## At5g43830 (DUF3700 domain-containing protein), Arabidopsis thaliana

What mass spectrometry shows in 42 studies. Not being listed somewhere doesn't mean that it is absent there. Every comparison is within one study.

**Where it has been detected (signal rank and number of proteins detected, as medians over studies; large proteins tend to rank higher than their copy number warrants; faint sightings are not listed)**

cell suspension culture; #780 of 4800 (1 study)
cultured cells; #670 of 3500 (3 studies, 580 to 1400)
whole plant; #950 of 4500 (4 studies, 640 to 1600)
rosette; #940 of 3800 (3 studies, 420 to 1100)
root; #1400 of 6600 (5 studies, 1100 to 1900)
leaf epidermis (Arabidopsis thaliana with Fusarium graminearum); #1000 of 3600 (1 study)
seedling; #1100 of 4200 (14 studies, middle half 770 to 1500)
leaf; #930 of 2900 (8 studies, middle half 450 to 1100)
leaf epidermis; #1100 of 3700 (1 study)
seedling (Arabidopsis thaliana with Actinacidiphila bryophytorum); #960 of 2400 (1 study)
seedling (Arabidopsis thaliana with Actinacidiphila cocklensis); #970 of 2400 (1 study)
shoot; #1400 of 4800 (4 studies, 960 to 3900)

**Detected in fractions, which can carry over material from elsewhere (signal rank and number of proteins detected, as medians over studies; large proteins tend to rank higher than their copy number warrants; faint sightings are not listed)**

chloroplasts; #730 of 3700 (1 study)

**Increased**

YFP-AFP2 overexpression vs dwa1 dwa2 double mutant, both in dwa1 dwa2 background [dry seeds of Arabidopsis thaliana]: 1.8-fold (n=3)
cold (5 °C, 7 days) in the dark vs 20 °C at standard light, both with dexamethasone [leaves of hydroponically grown Arabidopsis thaliana plants carrying dexamethasone-inducible Agrobacterium ipt (DEX:IPT)]: 2.1-fold
10 mM KNO3 vs 1 mM KNO3, in Col-0 wild type [roots of 11-day-old Arabidopsis thaliana seedlings]: 1.9-fold (n=4)
10 mM KNO3 vs 1 mM KNO3, in anac mutant [roots of 11-day-old Arabidopsis thaliana seedlings]: 1.8-fold (n=3)

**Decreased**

72 h white light vs 0 h (etiolated) [whole seedlings of Arabidopsis thaliana Col-0 grown 3 days in the dark]: 1.6-fold (n=3)
96 h white light vs 0 h (etiolated) [whole seedlings of Arabidopsis thaliana Col-0 grown 3 days in the dark]: 1.5-fold (n=3)

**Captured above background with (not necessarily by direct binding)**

GFP-FREE1 pull-down vs GFP alone [anti-GFP pull-downs from Arabidopsis thaliana seedlings]: quantified only in GFP-FREE1 (n=3)